== Proteome of fresh-frozen rat brain (1 to 351 of 2808) ==

Whole rat brain was snap-frozen on dry ice and processed with a rapid one-pot protocol. It uses heat denaturation, bead-beating homogenisation and trypsin digestion under pressure cycling. Peptides were analysed by data-independent acquisition mass spectrometry.

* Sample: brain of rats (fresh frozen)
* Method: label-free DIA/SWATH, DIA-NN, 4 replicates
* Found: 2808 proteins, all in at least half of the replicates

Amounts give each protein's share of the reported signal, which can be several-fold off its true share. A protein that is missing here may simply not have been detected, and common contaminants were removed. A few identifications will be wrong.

Hemoglobin subunit beta-1 (Hbb): 9.7%; Hemoglobin subunit alpha-1/2 (Hba1): 4.2%; Tubulin beta-5 chain (Tubb5/Tubb2a/Tubb2b/…): 3.7%; Tubulin alpha-1C chain (Tuba1c): 2.5%; Tubulin alpha-4A chain (Tuba4a/Tuba3a/Tuba8/…): 2.5%; Actin, gamma-enteric smooth muscle (Actg2/Acta1): 2.3%; Myelin basic protein (Mbp): 1.7%; 2',3'-cyclic-nucleotide 3'-phosphodiesterase (Cnp): 1.7%; Tubulin beta-4B chain (Tubb4b): 1.6%; Glyceraldehyde-3-phosphate dehydrogenase (Gapdh): 1.6%; Actin, cytoplasmic 1 (Actb/Actg1): 1.6%; Histone H2B type 1-A (H2bc1): 1.5%; Creatine kinase B-type (Ckb): 1.5%; Tubulin alpha-3 chain (Tuba3a): 1.5%; Myelin proteolipid protein (Plp1): 1.4%; ATP synthase F(1) complex subunit alpha, mitochondrial (Atp5f1a): 1.2%; Tubulin beta-3 chain (Tubb3): 1.1%; Sodium/potassium-transporting ATPase subunit beta-1 (Atp1b1): 0.95%; ATP synthase F(1) complex catalytic subunit beta, mitochondrial (Atp5f1b): 0.92%; Histone H4 (H4c2): 0.89%; Hemoglobin subunit beta-2 (P11517): 0.83%; ADP/ATP translocase 1 (Slc25a4/Slc25a5): 0.81%; Tubulin beta-2A chain (Tubb2a/Tubb2b): 0.76%; Malate dehydrogenase, cytoplasmic (Mdh1): 0.76%; Alpha-internexin (Ina): 0.7%; Neurofilament light polypeptide (Nefl): 0.69%; Ubiquitin-ribosomal protein eS31 fusion protein (Rps27a): 0.69%; Albumin (Alb): 0.65%.
Peptidyl-prolyl cis-trans isomerase A (Ppia): 0.64%; Histone H3.3 (H3-3b): 0.62%; Pyruvate kinase PKM (Pkm): 0.6%; Malate dehydrogenase, mitochondrial (Mdh2): 0.6%; Heat shock cognate 71 kDa protein (Hspa8): 0.54%; Dihydropyrimidinase-related protein 2 (Dpysl2): 0.5%; Fructose-bisphosphate aldolase A (Aldoa): 0.49%; Syntaxin-binding protein 1 (Stxbp1): 0.48%; Thy-1 membrane glycoprotein (Thy1): 0.47%; Cytochrome c oxidase subunit 2 (Mt-co2): 0.44%; Superoxide dismutase [Cu-Zn] (Sod1): 0.43%; Sodium/potassium-transporting ATPase subunit alpha-3 (Atp1a3): 0.39%; Alpha-enolase (Eno1): 0.37%; 14-3-3 protein zeta/delta (Ywhaz): 0.37%; L-lactate dehydrogenase B chain (Ldhb): 0.34%; Triosephosphate isomerase (Tpi1): 0.34%; 10 kDa heat shock protein, mitochondrial (Hspe1): 0.33%; Aspartate aminotransferase, mitochondrial (Got2): 0.33%; Macrophage migration inhibitory factor (Mif): 0.32%; Phosphatidylethanolamine-binding protein 1 (Pebp1): 0.31%; Creatine kinase U-type, mitochondrial (Ckmt1): 0.31%; Phosphoglycerate kinase 1 (Pgk1): 0.31%; Solute carrier family 25 member 3 (Slc25a3): 0.3%; IS_protein (RMISv2): 0.28%; Carbamoyl-phosphate synthase [ammonia], mitochondrial (Cps1): 0.27%; ADP/ATP translocase 2 (Slc25a5): 0.27%; Aspartate aminotransferase, cytoplasmic (Got1): 0.26%; Non-selective voltage-gated ion channel VDAC1 (Vdac1): 0.26%.
Glutamine synthetase (Glul): 0.26%; Sodium/potassium-transporting ATPase subunit alpha-2 (Atp1a2): 0.25%; Actin, alpha skeletal muscle (Acta1): 0.25%; Aconitate hydratase, mitochondrial (Aco2): 0.25%; Peroxiredoxin-2 (Prdx2): 0.25%; Beta-synuclein (Sncb): 0.24%; Syntaxin-1B (Stx1b): 0.24%; Cytochrome c oxidase subunit 4 isoform 1, mitochondrial (Cox4i1): 0.24%; Myelin-associated glycoprotein (Mag): 0.23%; Cofilin-1 (Cfl1): 0.23%; 14-3-3 protein gamma (Ywhag): 0.22%; Ubiquitin carboxyl-terminal hydrolase isozyme L1 (Uchl1): 0.22%; Gamma-enolase (Eno2): 0.21%; Hexokinase-1 (Hk1): 0.21%; Calmodulin regulator protein PCP4 (Pcp4): 0.21%; Heat shock protein HSP 90-alpha (Hsp90aa1): 0.21%; Citrate synthase, mitochondrial (Cs): 0.2%; Fructose-bisphosphate aldolase C (Aldoc): 0.2%; Clathrin heavy chain 1 (Cltc): 0.2%; Ras-related protein Rab-3A (Rab3a): 0.2%; Beta-enolase (Eno3): 0.2%; Guanine nucleotide-binding protein G(o) subunit alpha (Gnao1): 0.19%; Carbonic anhydrase 2 (Ca2): 0.19%; ATP synthase peripheral stalk subunit OSCP, mitochondrial (Atp5po): 0.19%; Histone H2B type 1 (Q00715): 0.19%; Calmodulin-1 (Calm1/Calm2/Calm3): 0.19%; Neurofilament medium polypeptide (Nefm): 0.18%; Nucleoside diphosphate kinase B (Nme2/Nme1): 0.18%.
Carbonic anhydrase 3 (Ca3): 0.18%; Protein S100-B (S100b): 0.18%; Cytochrome c oxidase subunit 6C-2 (Cox6c2): 0.18%; Heat shock protein 75 kDa, mitochondrial (Trap1): 0.17%; Cytochrome c oxidase subunit 5B, mitochondrial (Cox5b): 0.17%; Cytochrome c, somatic (Cycs): 0.17%; Sodium/potassium-transporting ATPase subunit beta-2 (Atp1b2): 0.17%; Cytochrome c oxidase subunit 5A, mitochondrial (Cox5a): 0.17%; NAD-dependent protein deacetylase sirtuin-2 (Sirt2): 0.17%; 60 kDa heat shock protein, mitochondrial (Hspd1): 0.17%; Sodium- and chloride-dependent GABA transporter 3 (Slc6a11): 0.16%; Non-selective voltage-gated ion channel VDAC2 (Vdac2): 0.16%; Vesicle-fusing ATPase (Nsf): 0.16%; 14-3-3 protein epsilon (Ywhae): 0.16%; Visinin-like protein 1 (Vsnl1): 0.16%; Pyruvate dehydrogenase E1 component subunit alpha, somatic form, mitochondrial (Pdha1): 0.16%; Histone H1.4 (H1-4): 0.16%; Protein phosphatase 3 catalytic subunit alpha (Ppp3ca): 0.16%; Synaptosomal-associated protein 25 (Snap25): 0.16%; ATP synthase F(1) complex subunit gamma, mitochondrial (Atp5f1c): 0.15%; Glutamate dehydrogenase 1, mitochondrial (Glud1): 0.15%; Heat shock protein HSP 90-beta (Hsp90ab1): 0.15%; Ras-related protein Rab-35 (Rab35): 0.15%; Ras-related C3 botulinum toxin substrate 1 (Rac1): 0.15%; Dihydrolipoyllysine-residue acetyltransferase component of pyruvate dehydrogenase complex, mitochondrial (Dlat): 0.15%; Parkinson disease protein 7 homolog (Park7): 0.15%; Myelin-oligodendrocyte glycoprotein (Mog): 0.15%; Peroxiredoxin-1 (Prdx1): 0.15%.
ATP-binding cassette sub-family B member 6 (Abcb6): 0.14%; Dynamin-1 (Dnm1): 0.14%; Peroxiredoxin-5, mitochondrial (Prdx5): 0.14%; Peroxiredoxin-6 (Prdx6): 0.14%; Synapsin-1 (Syn1): 0.13%; ATP synthase F(0) complex subunit e, mitochondrial (Atp5me): 0.13%; Neurofilament heavy polypeptide (Nefh): 0.13%; L-lactate dehydrogenase A chain (Ldha): 0.13%; Calcium/calmodulin-dependent protein kinase type II subunit alpha (Camk2a): 0.13%; Guanine nucleotide-binding protein subunit beta-4 (Gnb4/Gnb1/Gnb2): 0.13%; Dihydropteridine reductase (Qdpr): 0.13%; Synaptophysin (Syp): 0.12%; Excitatory amino acid transporter 2 (Slc1a2): 0.12%; Sodium/potassium-transporting ATPase subunit alpha-1 (Atp1a1): 0.12%; Isocitrate dehydrogenase [NAD] subunit alpha, mitochondrial (Idh3a): 0.12%; NADH dehydrogenase [ubiquinone] flavoprotein 2, mitochondrial (Ndufv2): 0.12%; Phosphoglycerate mutase 1 (Pgam1): 0.12%; Cytochrome b-c1 complex subunit 1, mitochondrial (Uqcrc1): 0.12%; ATP synthase peripheral stalk subunit F6, mitochondrial (Atp5pf): 0.11%; Guanine nucleotide-binding protein G(I)/G(S)/G(T) subunit beta-1 (Gnb1): 0.11%; Microtubule-associated protein 1 light chain 3 beta (Map1lc3b/Map1lc3a): 0.11%; Rho GDP-dissociation inhibitor 1 (Arhgdia): 0.11%; Microtubule-associated protein 6 (Map6): 0.11%; Superoxide dismutase [Mn], mitochondrial (Sod2): 0.11%; Brain acid soluble protein 1 (Basp1): 0.11%; ATP synthase F(1) complex subunit delta, mitochondrial (Atp5f1d): 0.11%; Ras-related protein Rab-15 (Rab15): 0.11%; Rab GDP dissociation inhibitor alpha (Gdi1): 0.11%.
V-type proton ATPase subunit B, brain isoform (Atp6v1b2): 0.11%; Spectrin alpha chain, non-erythrocytic 1 (Sptan1): 0.1%; Contactin-1 (Cntn1): 0.1%; Profilin-2 (Pfn2): 0.1%; ATP synthase F(0) complex subunit f, mitochondrial (Atp5mf): 0.1%; Dihydrolipoyllysine-residue succinyltransferase component of 2-oxoglutarate dehydrogenase complex, mitochondrial (Dlst): 0.1%; Serotransferrin (Tf): 0.1%; Myosin-6 (Myh6/Myh7): 0.099%; ATP synthase peripheral stalk subunit b, mitochondrial (Atp5pb): 0.098%; Glial fibrillary acidic protein (Gfap): 0.098%; 4-aminobutyrate aminotransferase, mitochondrial (Abat): 0.096%; Glucose-6-phosphate isomerase (Gpi): 0.096%; Adenosine 5'-monophosphoramidase HINT1 (Hint1): 0.096%; Synapsin-2 (Syn2): 0.094%; Pyruvate dehydrogenase E1 component subunit beta, mitochondrial (Pdhb): 0.092%; Dihydrolipoyl dehydrogenase, mitochondrial (Dld): 0.091%; Neuroplastin (Nptn): 0.089%; ATP synthase F(1) complex subunit epsilon, mitochondrial (Atp5f1e): 0.088%; ADP-ribosylation factor 1 (Arf1): 0.088%; Ubiquitin-conjugating enzyme E2 N (Ube2n): 0.087%; Cytochrome b-c1 complex subunit 6, mitochondrial (Uqcrh): 0.087%; CD9 antigen (Cd9): 0.086%; Cytochrome b-c1 complex subunit Rieske, mitochondrial (Uqcrfs1): 0.085%; Cytosolic acyl coenzyme A thioester hydrolase (Acot7): 0.084%; Neural cell adhesion molecule 1 (Ncam1): 0.082%; Synaptotagmin-1 (Syt1): 0.082%; Transketolase (Tkt): 0.081%; Cell cycle exit and neuronal differentiation protein 1 (Cend1): 0.079%.
Elongation factor 1-alpha 1 (Eef1a1): 0.079%; V-type proton ATPase subunit E 1 (Atp6v1e1): 0.079%; 14-3-3 protein eta (Ywhah): 0.079%; AP-2 complex subunit sigma (Ap2s1): 0.078%; Glycogen phosphorylase, brain form (Pygb): 0.078%; Isocitrate dehydrogenase [NAD] subunit beta, mitochondrial (Idh3B): 0.075%; Cytochrome b-c1 complex subunit 2, mitochondrial (Uqcrc2): 0.073%; Glutathione S-transferase P (Gstp1): 0.072%; ATP synthase peripheral stalk subunit d, mitochondrial (Atp5pd): 0.072%; V-type proton ATPase 116 kDa subunit a 1 (Atp6v0a1): 0.072%; AP-2 complex subunit mu (Ap2m1): 0.072%; Leukocyte surface antigen CD47 (Cd47): 0.072%; Kinesin heavy chain isoform 5A (Kif5a): 0.072%; Acyl-CoA-binding protein (Dbi): 0.071%; Microtubule-associated protein RP/EB family member 3 (Mapre3): 0.07%; Calreticulin (Calr): 0.07%; Ras-related protein Rap-1A (Rap1a/Rap1b): 0.07%; NADH-ubiquinone oxidoreductase 75 kDa subunit, mitochondrial (Ndufs1): 0.067%; Neuromodulin (Gap43): 0.066%; Platelet-activating factor acetylhydrolase IB subunit alpha2 (Pafah1b2): 0.066%; Guanine nucleotide-binding protein G(I)/G(S)/G(T) subunit beta-2 (Gnb2): 0.065%; Clathrin light chain A (Clta): 0.064%; 14-3-3 protein beta/alpha (Ywhab): 0.064%; Brevican core protein (Bcan): 0.063%; Lactoylglutathione lyase (Glo1): 0.063%; Transforming protein RhoA (Rhoa): 0.063%; Non-selective voltage-gated ion channel VDAC3 (Vdac3): 0.061%; Microtubule-associated protein tau (Mapt): 0.06%.
Myelin-associated oligodendrocyte basic protein (Mobp): 0.06%; Isocitrate dehydrogenase [NADP], mitochondrial (Idh2): 0.06%; Prohibitin 1 (Phb1): 0.06%; Cytochrome b-c1 complex subunit 8 (Uqcrq): 0.06%; Tenascin-R (Tnr): 0.06%; Septin-7 (Septin7): 0.059%; Histone H2A.J (H2aj/H2ac18): 0.058%; Electrogenic sodium bicarbonate cotransporter 1 (Slc4a4): 0.057%; Succinate dehydrogenase [ubiquinone] iron-sulfur subunit, mitochondrial (Sdhb): 0.057%; AP-2 complex subunit beta (Ap2b1): 0.056%; Mitochondrial 2-oxoglutarate/malate carrier protein (Slc25a11): 0.056%; Succinate--CoA ligase [ADP/GDP-forming] subunit alpha, mitochondrial (Suclg1): 0.056%; Transitional endoplasmic reticulum ATPase (Vcp): 0.056%; Profilin-1 (Pfn1): 0.056%; Isocitrate dehydrogenase [NAD] subunit gamma 1, mitochondrial (Idh3g): 0.055%; Eukaryotic initiation factor 4A-II (Eif4a2): 0.055%; Stress-70 protein, mitochondrial (Hspa9): 0.055%; GTP-binding nuclear protein Ran (Ran): 0.055%; CDGSH iron-sulfur domain-containing protein 1 (Cisd1): 0.054%; Stress-induced-phosphoprotein 1 (Stip1): 0.052%; ATP-dependent 6-phosphofructokinase, muscle type (Pfkm): 0.052%; Microtubule-associated protein 1A (Map1a): 0.052%; Heterogeneous nuclear ribonucleoproteins A2/B1 (Hnrnpa2b1): 0.052%; Peroxiredoxin-4 (Prdx4): 0.051%; Methylglutaconyl-CoA hydratase, mitochondrial (Auh): 0.051%; Synaptic vesicle glycoprotein 2A (Sv2a): 0.051%; WD repeat-containing protein 1 (Wdr1): 0.05%; S-adenosylhomocysteine hydrolase-like protein 1 (Ahcyl1): 0.05%.
AP-1 complex subunit beta-1 (Ap1b1/Ap2b1): 0.05%; D-dopachrome decarboxylase (Ddt): 0.049%; Mitogen-activated protein kinase 15 (Mapk15): 0.049%; Prostaglandin E synthase 3 (Ptges3): 0.049%; Apolipoprotein E (Apoe): 0.048%; Myc box-dependent-interacting protein 1 (Bin1): 0.048%; 14-3-3 protein theta (Ywhaq): 0.048%; Annexin A5 (Anxa5): 0.048%; 2-oxoglutarate dehydrogenase complex component E1 (Ogdh): 0.047%; Peptidyl-prolyl cis-trans isomerase FKBP1A (Fkbp1a): 0.047%; Succinate-semialdehyde dehydrogenase, mitochondrial (Aldh5a1): 0.047%; Ubiquitin-like modifier-activating enzyme 1 (Uba1): 0.047%; Protein NDRG2 (Ndrg2): 0.047%; Fascin (Fscn1): 0.047%; Alpha-1-inhibitor 3 (A1i3/Mug1/Mug2): 0.047%; Endophilin-A1 (Sh3gl2): 0.047%; Elongation factor Tu, mitochondrial (Tufm): 0.046%; Gap junction alpha-1 protein (Gja1): 0.046%; Cell adhesion molecule 4 (Cadm4): 0.046%; Endoplasmic reticulum chaperone BiP (Hspa5): 0.045%; Ubiquitin-conjugating enzyme E2 variant 2 (Ube2v2): 0.045%; Calcium/calmodulin-dependent protein kinase type II subunit beta (Camk2b): 0.045%; Ras-related protein Rab-11B (Rab11b): 0.045%; Vesicle-associated membrane protein 3 (Vamp3/Vamp2): 0.045%; Microtubule-associated protein 2 (Map2): 0.045%; ProSAAS (Pcsk1n): 0.044%; Thioredoxin (Txn): 0.044%; Tropomyosin alpha-3 chain (Tpm3): 0.044%.
Fumarate hydratase, mitochondrial (Fh): 0.043%; Dihydropyrimidinase-related protein 5 (Dpysl5): 0.043%; Elongation factor 1-alpha 2 (Eef1a2): 0.043%; Dihydropyrimidinase-related protein 1 (Crmp1): 0.043%; Alpha-synuclein (Snca): 0.042%; Transgelin-3 (Tagln3): 0.042%; Steroid hormone receptor ERR2 (Esrrb): 0.042%; Cytochrome c oxidase subunit 7A2, mitochondrial (Cox7a2): 0.042%; Glycerol-3-phosphate dehydrogenase [NAD(+)], cytoplasmic (Gpd1): 0.042%; Prohibitin-2 (Phb2): 0.041%; Ras-related protein Rab-5A (Rab5a): 0.041%; Thioredoxin-dependent peroxide reductase, mitochondrial (Prdx3): 0.041%; Ferritin heavy chain (Fth1): 0.041%; Succinate dehydrogenase [ubiquinone] flavoprotein subunit, mitochondrial (Sdha): 0.04%; Stathmin (Stmn1): 0.04%; Septin-5 (Septin5): 0.04%; Neurochondrin (Ncdn): 0.04%; Rab GDP dissociation inhibitor beta (Gdi2): 0.038%; Cell division control protein 42 homolog (Cdc42): 0.038%; Protein disulfide-isomerase A3 (Pdia3): 0.038%; Microtubule-associated protein 1B (Map1b): 0.038%; Reticulon-3 (Rtn3): 0.037%; CD59 glycoprotein (Cd59): 0.037%; S-phase kinase-associated protein 1 (Skp1): 0.037%; Breast carcinoma-amplified sequence 1 homolog (Bcas1): 0.037%; Dynein light chain 1, cytoplasmic (Dynll1/Dynll2): 0.037%; AP-2 complex subunit alpha-2 (Ap2a2): 0.036%; Neurofascin (Nfasc): 0.036%.
Protein kinase C and casein kinase substrate in neurons protein 1 (Pacsin1): 0.036%; Ubiquitin thioesterase OTUB1 (Otub1): 0.036%; Septin-8 (Septin8): 0.036%; Glycogen phosphorylase, muscle form (Pygm): 0.035%; Synaptotagmin-2 (Syt2): 0.035%; Glutaminase kidney isoform, mitochondrial (Gls): 0.035%; ATP-dependent 6-phosphofructokinase, platelet type (Pfkp): 0.034%; Cell adhesion molecule 2 (Cadm2): 0.034%; cAMP-dependent protein kinase catalytic subunit alpha (Prkaca/Prkacb): 0.034%; Rho-related GTP-binding protein RhoB (Rhob): 0.034%; Calcineurin subunit B type 1 (Ppp3r1): 0.034%; Serine/threonine-protein phosphatase 2A 65 kDa regulatory subunit A beta isoform (Ppp2r1b): 0.034%; Receptor-type tyrosine-protein phosphatase zeta (Ptprz1): 0.033%; NADH dehydrogenase [ubiquinone] iron-sulfur protein 2, mitochondrial (Ndufs2): 0.033%; Thymosin beta-4 (Tmsb4x): 0.033%; Spectrin beta chain, non-erythrocytic 2 (Sptbn2): 0.033%; Serine/threonine-protein phosphatase 2A catalytic subunit beta isoform (Ppp2cb/Ppp2ca): 0.033%; Histone H1.0 (H1-0): 0.033%; NADH dehydrogenase [ubiquinone] 1 alpha subcomplex subunit 10, mitochondrial (Ndufa10): 0.033%; Synaptogyrin-1 (Syngr1): 0.033%; Elongation factor 2 (Eef2): 0.033%; Calnexin (Canx): 0.032%; Dynamin-1-like protein (Dnm1l): 0.032%; Cytoplasmic dynein 1 heavy chain 1 (Dync1h1): 0.032%; Ribose-phosphate pyrophosphokinase 2 (Prps2/Prps1): 0.032%; Cytosol aminopeptidase (Lap3): 0.032%; ES1 protein homolog, mitochondrial (P56571): 0.032%; Clathrin coat assembly protein AP180 (Snap91): 0.032%.
Fatty acid-binding protein, brain (Fabp7): 0.032%; Parvalbumin alpha (Pvalb): 0.032%; Solute carrier family 12 member 5 (Slc12a5): 0.031%; Vesicle-associated membrane protein 2 (Vamp2): 0.031%; Aldo-keto reductase family 1 member B1 (Akr1b1): 0.031%; Glutathione S-transferase Mu 1 (Gstm1): 0.031%; Neuronal membrane glycoprotein M6-a (Gpm6a): 0.031%; Cathepsin D (Ctsd): 0.031%; Guanine nucleotide-binding protein G(i) subunit alpha-1 (Gnai1): 0.031%; Annexin A6 (Anxa6): 0.031%; Heterogeneous nuclear ribonucleoprotein K (Hnrnpk): 0.03%; Beta-soluble NSF attachment protein (Napb): 0.03%; Heterogeneous nuclear ribonucleoprotein A3 (Hnrnpa3): 0.03%; Mitogen-activated protein kinase 1 (Mapk1): 0.03%; GTPase KRas (Kras/Hras/Nras): 0.03%; Plasma membrane calcium-transporting ATPase 1 (Atp2b1): 0.029%; V-type proton ATPase subunit C 1 (Atp6v1c1): 0.029%; Fatty acid-binding protein, heart (Fabp3): 0.029%; MICOS complex subunit Mic60 (Immt): 0.029%; Amphiphysin (Amph): 0.029%; Alpha-1-macroglobulin (A1m): 0.029%; N(G),N(G)-dimethylarginine dimethylaminohydrolase 1 (Ddah1): 0.029%; L-gulonolactone oxidase (Gulo): 0.029%; Ras-related protein Rab-6A (Rab6a): 0.029%; Cell adhesion molecule 3 (Cadm3): 0.029%; Fatty acid-binding protein 5 (Fabp5): 0.028%; Neuronal-specific septin-3 (Septin3): 0.028%; Carbonic anhydrase 1 (Ca1): 0.028%.
Solute carrier family 2, facilitated glucose transporter member 1 (Slc2a1): 0.028%; Ubiquitin-like protein NEDD8 (Nedd8): 0.028%; Clathrin light chain B (Cltb): 0.028%; Inositol monophosphatase 1 (Impa1): 0.028%; NADH dehydrogenase [ubiquinone] iron-sulfur protein 4, mitochondrial (Ndufs4): 0.028%; Large ribosomal subunit protein P2 (Rplp2): 0.028%; Large ribosomal subunit protein eL6 (Rpl6): 0.027%; Trifunctional enzyme subunit beta, mitochondrial (Hadhb): 0.027%; Cullin-associated NEDD8-dissociated protein 1 (Cand1): 0.027%; ADP-ribosylation factor-like protein 8B (Arl8b): 0.027%; Plasma membrane calcium-transporting ATPase 2 (Atp2b2): 0.027%; NADH dehydrogenase [ubiquinone] 1 alpha subcomplex subunit 9, mitochondrial (Ndufa9): 0.027%; Astrocytic phosphoprotein PEA-15 (Pea15): 0.027%; Platelet-activating factor acetylhydrolase IB subunit alpha (Pafah1b1): 0.027%; Adenylate kinase isoenzyme 1 (Ak1): 0.026%.

Myelin proteins rank high: myelin basic protein, proteolipid protein and CNPase. Neuronal proteins such as tubulins, alpha-internexin, neurofilament light chain, the neuronal Na+/K+-ATPase alpha-3 subunit and syntaxin-binding protein 1 are also prominent. Haemoglobin at the top reflects residual blood.